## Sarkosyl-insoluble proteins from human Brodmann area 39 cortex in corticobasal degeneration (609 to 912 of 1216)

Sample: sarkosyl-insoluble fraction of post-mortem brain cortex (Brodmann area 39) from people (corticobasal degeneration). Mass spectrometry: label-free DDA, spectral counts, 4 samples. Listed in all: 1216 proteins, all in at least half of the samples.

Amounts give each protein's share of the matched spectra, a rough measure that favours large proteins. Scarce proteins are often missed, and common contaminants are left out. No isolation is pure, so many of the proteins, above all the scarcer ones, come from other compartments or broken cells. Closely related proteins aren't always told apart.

| rank | gene | protein | amount (ppm) | usual location |
| --- | --- | --- | --- | --- |
| 609 | RAP2A | Ras-related protein Rap-2a | 200 | midbody and cell projection |
| 610 | SET | Protein SET | 200 | cytoplasm and cytosol |
| 611 | MYH9 | Myosin-9 | 200 | cytoplasm and cytoskeleton |
| 612 | VCL | Vinculin | 200 | cell membrane and cell junction |
| 613 | SNRPA | U1 small nuclear ribonucleoprotein A | 200 | nucleus |
| 614 | PREPL | Prolyl endopeptidase-like | 200 | cytoplasm and cytosol |
| 615 | CEND1 | Cell cycle exit and neuronal differentiation protein 1 | 200 | membrane |
| 616 | AGRN | Agrin | 200 | secreted and extracellular space |
| 617 | TCEAL5 | Transcription elongation factor A protein-like 5 | 200 | nucleus |
| 618 | CDC37 | Hsp90 co-chaperone Cdc37 | 200 | cytoplasm |
| 619 | CD59 | CD59 glycoprotein | 200 | cell membrane and secreted |
| 620 | DYNLL2 | Dynein light chain 2, cytoplasmic | 200 | cytoplasm and cytoskeleton |
| 621 | DCXR | L-xylulose reductase | 200 | membrane |
| 622 | WBP2 | WW domain-binding protein 2 | 200 | cytoplasm and nucleus |
| 623 | ASPA | Aspartoacylase | 200 | cytoplasm and nucleus |
| 624 | DHRS11 | Dehydrogenase/reductase SDR family member 11 | 200 | secreted |
| 625 | RAB4A | Ras-related protein Rab-4A | 200 | membrane and cytoplasm |
| 626 | CRP | C-reactive protein | 190 | secreted |
| 627 | CYB5R3 | NADH-cytochrome b5 reductase 3 | 190 | endoplasmic reticulum and mitochondrion |
| 628 | AP2S1 | AP-2 complex subunit sigma | 190 | cell membrane and membrane |
| 629 | NUDT5 | ADP-sugar pyrophosphatase | 190 | nucleus |
| 630 | RAB5A | Ras-related protein Rab-5A | 190 | cell membrane and early endosome membrane |
| 631 | CCT5 | T-complex protein 1 subunit epsilon | 190 | cytoplasm and cytoskeleton |
| 632 | ME2 | NAD-dependent malic enzyme, mitochondrial | 190 | mitochondrion |
| 633 | NIT1 | Deaminated glutathione amidase | 180 | mitochondrion and cytoplasm |
| 634 | CTSB | Cathepsin B | 180 | lysosome and melanosome |
| 635 | IGHG3 | Immunoglobulin heavy constant gamma 3 | 180 | secreted and cell membrane |
| 636 | TLN1 | Talin-1 | 180 | cell projection and ruffle membrane |
| 637 | RHOB | Rho-related GTP-binding protein RhoB | 180 | late endosome membrane and cell membrane |
| 638 | FKBP4 | Peptidyl-prolyl cis-trans isomerase FKBP4 | 180 | cytoplasm and cytosol |
| 639 | IGHV3-74 | Immunoglobulin heavy variable 3-74 | 180 | secreted and cell membrane |
| 640 | AMBP | Protein AMBP | 180 | secreted and endoplasmic reticulum |
| 641 | CALB2 | Calretinin | 180 | synapse and cell projection |
| 642 | EIF4B | Eukaryotic translation initiation factor 4B | 180 |  |
| 643 | PLCD1 | 1-phosphatidylinositol 4,5-bisphosphate phosphodiesterase delta-1 | 180 |  |
| 644 | FLOT1 | Flotillin-1 | 180 | cell membrane and endosome |
| 645 | NAPG | Gamma-soluble NSF attachment protein | 180 | membrane and Golgi |
| 646 | ICAM5 | Intercellular adhesion molecule 5 | 180 | membrane |
| 647 | SYNGR1 | Synaptogyrin-1 | 180 | cytoplasmic vesicle and secretory vesicle |
| 648 | CNTFR | Ciliary neurotrophic factor receptor subunit alpha | 180 | cell membrane |
| 649 | PGP | Glycerol-3-phosphate phosphatase | 180 |  |
| 650 | NADK2 | NAD kinase 2, mitochondrial | 180 | mitochondrion |
| 651 | MAPK3 | Mitogen-activated protein kinase 3 | 180 | cytoplasm and nucleus |
| 652 | SFPQ | Splicing factor, proline- and glutamine-rich | 180 | nucleus and cytoplasm |
| 653 | HADH | Hydroxyacyl-coenzyme A dehydrogenase, mitochondrial | 180 | mitochondrion |
| 654 | CCT4 | T-complex protein 1 subunit delta | 180 | cytoplasm and melanosome |
| 655 | GGCT | Gamma-glutamylcyclotransferase | 180 |  |
| 656 | HEBP1 | Heme-binding protein 1 | 180 | cytoplasm |
| 657 | PLIN3 | Perilipin-3 | 180 | lipid droplet and endosome membrane |
| 658 | SEPTIN6 | Septin-6 | 170 | cytoplasm and cytoskeleton |
| 659 | ILF3 | Interleukin enhancer-binding factor 3 | 170 | nucleus and nucleolus |
| 660 | C1QBP | Complement component 1 Q subcomponent-binding protein, mitochondrial | 170 | mitochondrion and nucleus |
| 661 | RAB1B | Ras-related protein Rab-1B | 170 | cytoplasm and membrane |
| 662 | CORO1C | Coronin-1C | 170 | cell membrane and cell projection |
| 663 | OLA1 | Obg-like ATPase 1 | 170 | cytoplasm and nucleus |
| 664 | HAPLN4 | Hyaluronan and proteoglycan link protein 4 | 170 | secreted and extracellular space |
| 665 | PRMT1 | Protein arginine N-methyltransferase 1 | 170 | nucleus and nucleoplasm |
| 666 | CACNA2D2 | Voltage-dependent calcium channel subunit alpha-2/delta-2 | 170 | membrane |
| 667 | MTAP | S-methyl-5'-thioadenosine phosphorylase | 170 | cytoplasm and nucleus |
| 668 | GLTP | Glycolipid transfer protein | 170 | cytoplasm |
| 669 | RAB18 | Ras-related protein Rab-18 | 170 | endoplasmic reticulum and Golgi |
| 670 | SERPINB1 | Leukocyte elastase inhibitor | 170 | secreted and cytoplasm |
| 671 | ALCAM | CD166 antigen | 170 | cell membrane and cell projection |
| 672 | ITIH4 | Inter-alpha-trypsin inhibitor heavy chain H4 | 170 | secreted |
| 673 | SVIP | Small VCP/p97-interacting protein | 170 | membrane and smooth endoplasmic reticulum membrane |
| 674 | TRIM2 | Tripartite motif-containing protein 2 | 160 | cytoplasm |
| 675 | NUTF2 | Nuclear transport factor 2 | 160 | cytoplasm and cytosol |
| 676 | GNG3 | Guanine nucleotide-binding protein G(I)/G(S)/G(O) subunit gamma-3 | 160 | cell membrane |
| 677 | H2BC5 | Histone H2B type 1-D | 160 | nucleus and chromosome |
| 678 | CPLX2 | Complexin-2 | 160 | cytoplasm and cytosol |
| 679 | ENSA | Alpha-endosulfine | 160 | cytoplasm |
| 680 | CPPED1 | Serine/threonine-protein phosphatase CPPED1 | 160 | cytoplasm |
| 681 | PSAP | Prosaposin | 160 | lysosome and secreted |
| 682 | CFH | Complement factor H | 160 | secreted |
| 683 | BLVRA | Biliverdin reductase A | 160 | cytoplasm and cytosol |
| 684 | CADM2 | Cell adhesion molecule 2 | 160 | cell membrane and synapse |
| 685 | ATP2B2 | Plasma membrane calcium-transporting ATPase 2 | 160 | cell membrane and synapse |
| 686 | AAK1 | AP2-associated protein kinase 1 | 160 | cell membrane and membrane |
| 687 | ARPC3 | Actin-related protein 2/3 complex subunit 3 | 160 | cytoplasm and cytoskeleton |
| 688 | PTPA | Serine/threonine-protein phosphatase 2A activator | 160 | cytoplasm and nucleus |
| 689 | INA | Alpha-internexin | 160 |  |
| 690 | HSPA12A | Heat shock 70 kDa protein 12A | 160 | cytoplasm and nucleus |
| 691 | FAHD1 | Oxaloacetate tautomerase FAHD1, mitochondrial | 160 | mitochondrion and cytoplasm |
| 692 | LAMP2 | Lysosome-associated membrane glycoprotein 2 | 160 | lysosome and endosome membrane |
| 693 | ACLY | ATP-citrate synthase | 160 | cytoplasm and cytosol |
| 694 | ARSA | Arylsulfatase A | 160 | endoplasmic reticulum and lysosome |
| 695 | FBN1 | Fibrillin-1 | 150 | secreted and extracellular space |
| 696 | CTSA | Lysosomal protective protein | 150 | lysosome |
| 697 | ATP6AP1 | V-type proton ATPase subunit S1 | 150 | endoplasmic reticulum and cytoplasmic vesicle |
| 698 | GANAB | Neutral alpha-glucosidase AB | 150 | endoplasmic reticulum and Golgi |
| 699 | TGM2 | Protein-glutamine gamma-glutamyltransferase 2 | 150 | cytoplasm and cytosol |
| 700 | H1-4 | Histone H1.4 | 150 | nucleus and chromosome |
| 701 | NID1 | Nidogen-1 | 150 | secreted and extracellular space |
| 702 | CAPNS1 | Calpain small subunit 1 | 150 | cytoplasm and cell membrane |
| 703 | COTL1 | Coactosin-like protein | 150 | cytoplasm and cytoskeleton |
| 704 | SV2A | Synaptic vesicle glycoprotein 2A | 150 | presynapse and cytoplasmic vesicle |
| 705 | GSK3A | Glycogen synthase kinase-3 alpha | 150 |  |
| 706 | ENOPH1 | Enolase-phosphatase E1 | 150 | cytoplasm and nucleus |
| 707 | ADD3 | Gamma-adducin | 150 | cytoplasm and cytoskeleton |
| 708 | MPI | Mannose-6-phosphate isomerase | 150 | cytoplasm |
| 709 | CD44 | CD44 antigen | 150 | cell membrane and cell projection |
| 710 | PFKP | ATP-dependent 6-phosphofructokinase, platelet type | 150 | cytoplasm |
| 711 | PPAT | Amidophosphoribosyltransferase | 150 |  |
| 712 | DDAH2 | Putative hydrolase DDAH2 | 150 | cytoplasm and mitochondrion |
| 713 | RAB3C | Ras-related protein Rab-3C | 150 | cell membrane |
| 714 | GPHN | Gephyrin | 150 | postsynaptic cell membrane and cell membrane |
| 715 | GABARAPL2 | Gamma-aminobutyric acid receptor-associated protein-like 2 | 150 | cytoplasmic vesicle and autophagosome |
| 716 | ALDH1B1 | Aldehyde dehydrogenase X, mitochondrial | 150 | mitochondrion |
| 717 | EIF4A2 | Eukaryotic initiation factor 4A-II | 150 |  |
| 718 | PRCP | Lysosomal Pro-X carboxypeptidase | 150 | lysosome |
| 719 | PDCD6IP | Programmed cell death 6-interacting protein | 150 | cytoplasm and cytosol |
| 720 | CNDP1 | Beta-Ala-His dipeptidase | 150 | secreted |
| 721 | GATD3 | Glutamine amidotransferase-like class 1 domain-containing protein 3, mitochondrial | 140 | mitochondrion |
| 722 | RGN | Regucalcin | 140 | cytoplasm |
| 723 | CAMK2D | Calcium/calmodulin-dependent protein kinase type II subunit delta | 140 | cell membrane and sarcolemma |
| 724 | AQP4 | Aquaporin-4 | 140 | cell membrane and basolateral cell membrane |
| 725 | PGLS | 6-phosphogluconolactonase | 140 | cytoplasm |
| 726 | PSMB10 | Proteasome subunit beta type-10 | 140 | cytoplasm and nucleus |
| 727 | ARRB1 | Beta-arrestin-1 | 140 | cytoplasm and nucleus |
| 728 | KYAT1 | Kynurenine--oxoglutarate transaminase 1 | 140 | cytoplasm and cytosol |
| 729 | GLIPR2 | Golgi-associated plant pathogenesis-related protein 1 | 140 | Golgi |
| 730 | GLB1 | Beta-galactosidase | 140 | lysosome and cytoplasm |
| 731 | TMLHE | Trimethyllysine dioxygenase, mitochondrial | 140 | mitochondrion |
| 732 | PPM1A | Protein phosphatase 1A | 140 | nucleus and cytoplasm |
| 733 | APLP1 | Amyloid beta precursor like protein 1 | 140 | cell membrane and cytoplasm |
| 734 | RAB8B | Ras-related protein Rab-8B | 140 | cell membrane and cytoplasmic vesicle |
| 735 | CADM4 | Cell adhesion molecule 4 | 140 | membrane |
| 736 | CAB39 | Calcium-binding protein 39 | 130 | cytoplasm |
| 737 | APOA1 | Apolipoprotein A-I | 130 | secreted |
| 738 | PTMS | Parathymosin | 130 |  |
| 739 | ACY1 | Aminoacylase-1 | 130 | cytoplasm |
| 740 | MEGF8 | Multiple epidermal growth factor-like domains protein 8 | 130 | membrane |
| 741 | CLDN11 | Claudin-11 | 130 | cell junction and tight junction |
| 742 | CYB5R2 | NADH-cytochrome b5 reductase 2 | 130 |  |
| 743 | IGHV3-7 | Immunoglobulin heavy variable 3-7 | 130 | secreted and cell membrane |
| 744 | SERPINB6 | Serpin B6 | 130 | cytoplasm |
| 745 | RPS9 | Small ribosomal subunit protein uS4 | 130 | cytoplasm and nucleus |
| 746 | FDPS | Farnesyl pyrophosphate synthase | 130 | cytoplasm |
| 747 | CCT7 | T-complex protein 1 subunit eta | 130 | cytoplasm |
| 748 | LY6H | Lymphocyte antigen 6H | 130 | cell membrane |
| 749 | CLTB | Clathrin light chain B | 130 | cytoplasmic vesicle membrane and membrane |
| 750 | HIP1R | Huntingtin-interacting protein 1-related protein | 130 | cytoplasm and perinuclear region |
| 751 | DMTN | Dematin | 130 | cytoplasm and cytosol |
| 752 | SPARCL1 | SPARC-like protein 1 | 130 | secreted and extracellular space |
| 753 | MT3 | Metallothionein-3 | 130 |  |
| 754 | RTCB | RNA-splicing ligase RtcB homolog | 130 | nucleus and cytoplasm |
| 755 | AKR1A1 | Aldo-keto reductase family 1 member A1 | 130 | cytoplasm and cytosol |
| 756 | HIBCH | 3-hydroxyisobutyryl-CoA hydrolase, mitochondrial | 130 | mitochondrion |
| 757 | ERO1A | ERO1-like protein alpha | 130 | endoplasmic reticulum and Golgi |
| 758 | DCLK1 | Serine/threonine-protein kinase DCLK1 | 130 |  |
| 759 | NIT2 | Omega-amidase NIT2 | 130 | cytoplasm |
| 760 | CPE | Carboxypeptidase E | 130 | cytoplasmic vesicle and secretory vesicle |
| 761 | SNRPGP15 | Putative small nuclear ribonucleoprotein G-like protein 15 | 130 | nucleus |
| 762 | TOLLIP | Toll-interacting protein | 130 | cytoplasm and endosome |
| 763 | CD55 | Complement decay-accelerating factor | 130 | cell membrane and secreted |
| 764 | TAGLN2 | Transgelin-2 | 130 |  |
| 765 | DYNC1H1 | Cytoplasmic dynein 1 heavy chain 1 | 130 | cytoplasm and cytoskeleton |
| 766 | CMAS | N-acylneuraminate cytidylyltransferase | 130 | nucleus |
| 767 | PRKACA | cAMP-dependent protein kinase catalytic subunit alpha | 130 | cytoplasm and cell membrane |
| 768 | PRPSAP1 | Phosphoribosyl pyrophosphate synthase-associated protein 1 | 130 |  |
| 769 | ANXA4 | Annexin A4 | 130 | zymogen granule membrane |
| 770 | CAMK2B | Calcium/calmodulin-dependent protein kinase type II subunit beta | 120 | cytoplasm and cytoskeleton |
| 771 | PCBD1 | Pterin-4-alpha-carbinolamine dehydratase | 120 | cytoplasm and nucleus |
| 772 | CTH | Cystathionine gamma-lyase | 120 | cytoplasm |
| 773 | ACOT13 | Acyl-coenzyme A thioesterase 13 | 120 | cytoplasm and cytosol |
| 774 | RAD23B | UV excision repair protein RAD23 homolog B | 120 | nucleus and cytoplasm |
| 775 | JAM3 | Junctional adhesion molecule C | 120 | cell membrane and cell junction |
| 776 | PURA | Transcriptional activator protein Pur-alpha | 120 | nucleus |
| 777 | NAGK | N-acetyl-D-glucosamine kinase | 120 |  |
| 778 | TCP1 | T-complex protein 1 subunit alpha | 120 | cytoplasm and cytosol |
| 779 | RTN4RL2 | Reticulon-4 receptor-like 2 | 120 | cell membrane and membrane raft |
| 780 | SYNGR3 | Synaptogyrin-3 | 120 | cytoplasmic vesicle and secretory vesicle |
| 781 | UROD | Uroporphyrinogen decarboxylase | 120 | cytoplasm and cytosol |
| 782 | TTYH2 | Protein tweety homolog 2 | 120 | cell membrane |
| 783 | TCEAL6 | Transcription elongation factor A protein-like 6 | 120 | nucleus |
| 784 | IGKV2D-24 | Probable non-functional immunoglobulin kappa variable 2D-24 | 120 | secreted and cell membrane |
| 785 | DPP3 | Dipeptidyl peptidase 3 | 120 | cytoplasm and cytosol |
| 786 | DNAJC6 | Auxilin | 120 | cytoplasmic vesicle and clathrin-coated vesicle |
| 787 | CD63 | CD63 antigen | 120 | cell membrane and lysosome |
| 788 | IAH1 | Isoamyl acetate-hydrolyzing esterase 1 homolog | 120 |  |
| 789 | NSF | Vesicle-fusing ATPase | 120 | cytoplasm |
| 790 | FLOT2 | Flotillin-2 | 120 | cell membrane and membrane |
| 791 | IGHV3-15 | Immunoglobulin heavy variable 3-15 | 120 | secreted and cell membrane |
| 792 | FKBP3 | Peptidyl-prolyl cis-trans isomerase FKBP3 | 120 | nucleus |
| 793 | SGIP1 | SH3-containing GRB2-like protein 3-interacting protein 1 | 120 | membrane and clathrin-coated pit |
| 794 | GMPR | GMP reductase 1 | 120 |  |
| 795 | FN3KRP | Ketosamine-3-kinase | 120 |  |
| 796 | USP14 | Ubiquitin carboxyl-terminal hydrolase 14 | 110 | cytoplasm and cell membrane |
| 797 | MRPL22 | Large ribosomal subunit protein uL22m | 110 | mitochondrion |
| 798 | NCS1 | Neuronal calcium sensor 1 | 110 | Golgi and postsynaptic density |
| 799 | ACOX3 | Peroxisomal acyl-coenzyme A oxidase 3 | 110 | peroxisome |
| 800 | NELL2 | Protein kinase C-binding protein NELL2 | 110 | secreted |
| 801 | SNRPE | Small nuclear ribonucleoprotein E | 110 | cytoplasm and cytosol |
| 802 | ASS1 | Argininosuccinate synthase | 110 | cytoplasm and cytosol |
| 803 | MTPN | Myotrophin | 110 | cytoplasm and nucleus |
| 804 | PA2G4 | Proliferation-associated protein 2G4 | 110 | cytoplasm and nucleus |
| 805 | PPP3CB | Serine/threonine-protein phosphatase 2B catalytic subunit beta isoform | 110 | cytoplasm |
| 806 | TPT1 | Translationally-controlled tumor protein | 110 | cytoplasm |
| 807 | CHMP4B | Charged multivesicular body protein 4b | 110 | cytoplasm and cytosol |
| 808 | HEPACAM | Hepatic and glial cell adhesion molecule | 110 | cytoplasm and cell membrane |
| 809 | FLNB | Filamin-B | 110 | cytoplasm and cell cortex |
| 810 | PDCD6 | Programmed cell death protein 6 | 110 | endoplasmic reticulum and cytoplasmic vesicle |
| 811 | ACP1 | Low molecular weight phosphotyrosine protein phosphatase | 110 | cytoplasm |
| 812 | PSPC1 | Paraspeckle component 1 | 110 | nucleus and nucleolus |
| 813 | ARPC5L | Actin-related protein 2/3 complex subunit 5-like protein | 110 | cytoplasm and cytoskeleton |
| 814 | HEXA | Beta-hexosaminidase subunit alpha | 110 | lysosome |
| 815 | CRTAC1 | Cartilage acidic protein 1 | 110 | secreted and extracellular space |
| 816 | FKBP1A | Peptidyl-prolyl cis-trans isomerase FKBP1A | 110 | cytoplasm and cytosol |
| 817 | CLSTN1 | Calsyntenin-1 | 110 | postsynaptic cell membrane and endoplasmic reticulum |
| 818 | SH3BGRL2 | SH3 domain-binding glutamic acid-rich-like protein 2 | 110 | nucleus |
| 819 | CAPN2 | Calpain-2 catalytic subunit | 110 | cytoplasm and cell membrane |
| 820 | ERP29 | Endoplasmic reticulum resident protein 29 | 110 | endoplasmic reticulum and melanosome |
| 821 | ATP1A2 | Sodium/potassium-transporting ATPase subunit alpha-2 | 110 | membrane and cell membrane |
| 822 | PITPNA | Phosphatidylinositol transfer protein alpha isoform | 110 | cytoplasm and nucleus |
| 823 | DNAJC5 | DnaJ homolog subfamily C member 5 | 110 | cytoplasm and cytosol |
| 824 | NSFL1C | NSFL1 cofactor p47 | 100 | nucleus and Golgi |
| 825 | NAP1L4 | Nucleosome assembly protein 1-like 4 | 100 | nucleus and cytoplasm |
| 826 | DBN1 | Drebrin | 100 | cytoplasm and cell projection |
| 827 | ACTR1A | Alpha-centractin | 100 | cytoplasm and cytoskeleton |
| 828 | APCS | Serum amyloid P-component | 100 | secreted |
| 829 | PRKAR2B | cAMP-dependent protein kinase type II-beta regulatory subunit | 100 | cytoplasm and cell membrane |
| 830 | TUBB | Tubulin beta chain | 100 | cytoplasm and cytoskeleton |
| 831 | CHORDC1 | Cysteine and histidine-rich domain-containing protein 1 | 100 |  |
| 832 | SH3GLB2 | Endophilin-B2 | 100 | cytoplasm |
| 833 | EPRS1 | Bifunctional glutamate/proline--tRNA ligase | 100 | cytoplasm and cytosol |
| 834 | KIF5B | Kinesin-1 heavy chain | 100 | cytoplasm and cytoskeleton |
| 835 | DTD1 | D-aminoacyl-tRNA deacylase 1 | 100 | nucleus and cytoplasm |
| 836 | FHL1 | Four and a half LIM domains protein 1 | 100 | cytoplasm and nucleus |
| 837 | NRN1 | Neuritin | 100 | cell membrane and synapse |
| 838 | S100A6 | Protein S100-A6 | 100 | nucleus and cytoplasm |
| 839 | ITGB1 | Integrin beta-1 | 100 | cell membrane and cell projection |
| 840 | ABI1 | Abl interactor 1 | 100 | cytoplasm and nucleus |
| 841 | ABHD10 | Palmitoyl-protein thioesterase ABHD10, mitochondrial | 100 | mitochondrion |
| 842 | VAT1L | Synaptic vesicle membrane protein VAT-1 homolog-like | 100 |  |
| 843 | CACYBP | Calcyclin-binding protein | 100 | nucleus and cytoplasm |
| 844 | NCL | Nucleolin | 100 | nucleus and nucleolus |
| 845 | SIAE | Sialate O-acetylesterase | 99 | lysosome and cytoplasm |
| 846 | APRT | Adenine phosphoribosyltransferase | 99 | cytoplasm |
| 847 | PPIB | Peptidyl-prolyl cis-trans isomerase B | 99 | virion and endoplasmic reticulum |
| 848 | IGHV4-34 | Immunoglobulin heavy variable 4-34 | 99 | secreted and cell membrane |
| 849 | NEO1 | Neogenin | 99 | cell membrane |
| 850 | BBOX1 | Gamma-butyrobetaine dioxygenase | 99 | cytoplasm |
| 851 | EWSR1 | RNA-binding protein EWS | 99 | nucleus and cytoplasm |
| 852 | CAPG | Macrophage-capping protein | 99 | nucleus and cytoplasm |
| 853 | RPL34 | Large ribosomal subunit protein eL34 | 99 | cytoplasm and cytosol |
| 854 | TMOD2 | Tropomodulin-2 | 99 | cytoplasm and cytoskeleton |
| 855 | GATM | Glycine amidinotransferase, mitochondrial | 99 | mitochondrion and cytoplasm |
| 856 | VAPA | Vesicle-associated membrane protein-associated protein A | 99 | endoplasmic reticulum and cell membrane |
| 857 | NDRG1 | Protein NDRG1 | 99 | cytoplasm and cytosol |
| 858 | TSC22D1 | TSC22 domain family protein 1 | 99 | cytoplasm and nucleus |
| 859 | EIF5A | Eukaryotic translation initiation factor 5A-1 | 99 | cytoplasm and nucleus |
| 860 | PFAS | Phosphoribosylformylglycinamidine synthase | 99 | cytoplasm |
| 861 | SUOX | Sulfite oxidase, mitochondrial | 97 | mitochondrion |
| 862 | SRM | Spermidine synthase | 97 |  |
| 863 | EML2 | Echinoderm microtubule-associated protein-like 2 | 94 | cytoplasm and cytoskeleton |
| 864 | HNRNPL | Heterogeneous nuclear ribonucleoprotein L | 94 | nucleus and nucleoplasm |
| 865 | PTMA | Prothymosin alpha | 91 | nucleus |
| 866 | NACA | Nascent polypeptide-associated complex subunit alpha, muscle-specific form | 91 | cytoplasm and nucleus |
| 867 | FUS | RNA-binding protein FUS | 91 | nucleus |
| 868 | RHOG | Rho-related GTP-binding protein RhoG | 91 | cell membrane |
| 869 | SDCBP | Syntenin-1 | 91 | cell junction and focal adhesion |
| 870 | RPS19 | Small ribosomal subunit protein eS19 | 89 | cytoplasm and nucleus |
| 871 | DPP10 | Inactive dipeptidyl peptidase 10 | 89 | cell membrane |
| 872 | GPD1 | Glycerol-3-phosphate dehydrogenase [NAD(+)], cytoplasmic | 89 | cytoplasm |
| 873 | MCAM | Cell surface glycoprotein MUC18 | 88 | membrane |
| 874 | HDGF | Hepatoma-derived growth factor | 88 | nucleus and cytoplasm |
| 875 | PRKCSH | Glucosidase 2 subunit beta | 88 | endoplasmic reticulum |
| 876 | HNRNPR | Heterogeneous nuclear ribonucleoprotein R | 88 | nucleus and microsome |
| 877 | LYNX1 | Ly-6/neurotoxin-like protein 1 | 87 | cell membrane and cell projection |
| 878 | MYH10 | Myosin-10 | 87 | cell projection and lamellipodium |
| 879 | AUH | Methylglutaconyl-CoA hydratase, mitochondrial | 85 | mitochondrion |
| 880 | RPS3 | Small ribosomal subunit protein uS3 | 85 | cytoplasm and nucleus |
| 881 | BCAT1 | Branched-chain-amino-acid aminotransferase, cytosolic | 84 | cytoplasm |
| 882 | STX7 | Syntaxin-7 | 84 | early endosome membrane |
| 883 | CPQ | Carboxypeptidase Q | 84 | endoplasmic reticulum and Golgi |
| 884 | RPL19 | Large ribosomal subunit protein eL19 | 84 | cytoplasm |
| 885 | DSTN | Destrin | 84 |  |
| 886 | STRAP | Serine-threonine kinase receptor-associated protein | 84 | cytoplasm and nucleus |
| 887 | GGH | Gamma-glutamyl hydrolase | 84 | secreted and extracellular space |
| 888 | AHCYL2 | Adenosylhomocysteinase 3 | 83 | cytoplasm and microsome |
| 889 | S100A1 | Protein S100-A1 | 83 | cytoplasm and sarcoplasmic reticulum |
| 890 | CUTA | Protein CutA | 83 |  |
| 891 | NIF3L1 | NIF3-like protein 1 | 83 | cytoplasm and nucleus |
| 892 | CUL3 | Cullin-3 | 80 | nucleus and Golgi |
| 893 | CBS | Cystathionine beta-synthase | 80 | cytoplasm and nucleus |
| 894 | ARPC5 | Actin-related protein 2/3 complex subunit 5 | 80 | cytoplasm and cytoskeleton |
| 895 | TBC1D24 | TBC1 domain family member 24 | 80 | cell membrane and cytoplasm |
| 896 | PLLP | Plasmolipin | 80 | cell membrane and myelin membrane |
| 897 | STX12 | Syntaxin-12 | 80 | endosome membrane and Golgi |
| 898 | ATP2B4 | Plasma membrane calcium-transporting ATPase 4 | 80 | cell membrane and cell projection |
| 899 | FBXO2 | F-box only protein 2 | 80 | cytoplasm and microsome membrane |
| 900 | AARS1 | Alanine--tRNA ligase, cytoplasmic | 80 | cytoplasm and nucleus |
| 901 | IGLON5 | IgLON family member 5 | 80 | secreted |
| 902 | HRAS | GTPase HRas | 80 | cell membrane and Golgi |
| 903 | IGHG4 | Immunoglobulin heavy constant gamma 4 | 80 | secreted and cell membrane |
| 904 | GCDH | Glutaryl-CoA dehydrogenase, mitochondrial | 80 | mitochondrion |
| 905 | RAB8A | Ras-related protein Rab-8A | 79 | cell membrane and Golgi |
| 906 | OTUB1 | Ubiquitin thioesterase OTUB1 | 79 | cytoplasm |
| 907 | PAK3 | Serine/threonine-protein kinase PAK 3 | 79 | cytoplasm |
| 908 | PDIA4 | Protein disulfide-isomerase A4 | 79 | endoplasmic reticulum and melanosome |
| 909 | C11orf54 | Ester hydrolase C11orf54 | 79 | nucleus and cytoplasm |
| 910 | EIF2S3 | Eukaryotic translation initiation factor 2 subunit 3 | 79 | cytoplasm and cytosol |
| 911 | CHI3L1 | Chitinase-3-like protein 1 | 79 | secreted and extracellular space |
| 912 | CAPZA1 | F-actin-capping protein subunit alpha-1 | 79 | cytoplasm and cytoskeleton |